**Gallus gallus Golgi SNAP receptor complex member 1 (GOSR1) [F1NW80]**

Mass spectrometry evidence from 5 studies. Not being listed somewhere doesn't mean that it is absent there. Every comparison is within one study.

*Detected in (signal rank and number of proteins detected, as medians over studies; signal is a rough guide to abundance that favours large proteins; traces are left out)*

* chondrogenic micromass culture | #1900 of 5900 (1 study)
* DT40 cells | #2200 of 5100 (2 studies, 1900 to 2600)
* liver | #3400 of 5300 (1 study)

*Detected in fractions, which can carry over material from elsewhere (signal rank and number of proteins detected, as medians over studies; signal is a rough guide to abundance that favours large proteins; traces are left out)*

* DT40 cells, chromatin | #1200 of 4200 (1 study)

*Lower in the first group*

* day 6 vs day 1 of chondrogenic culture [chondrogenic micromass cultures from chicken embryonic limb bud chondroprogenitor cells]: 2x (n=3)

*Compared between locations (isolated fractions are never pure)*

* migrasomes (collagen) vs cell body [Gallus gallus embryo cells]: 1.5x lower (n=3)
* migrasomes (trypsin) vs cell body [Gallus gallus embryo cells]: 1.6x lower (n=2)